== Sus scrofa UCK1 (Uridine-cytidine kinase) ==

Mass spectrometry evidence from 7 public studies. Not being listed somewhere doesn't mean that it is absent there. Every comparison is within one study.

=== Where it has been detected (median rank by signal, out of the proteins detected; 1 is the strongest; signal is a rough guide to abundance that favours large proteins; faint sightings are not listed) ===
cerebral cortex: rank 3100 of 4600 (1 study)
right ventricle: rank 3300 of 5000 (1 study)
liver: rank 3600 of 5600 (1 study)
endometrium: rank 3500 of 5100 (1 study)
pancreas: rank 4000 of 6500 (2 studies, 3900 to 4200)
pituitary gland: rank 4100 of 6400 (1 study)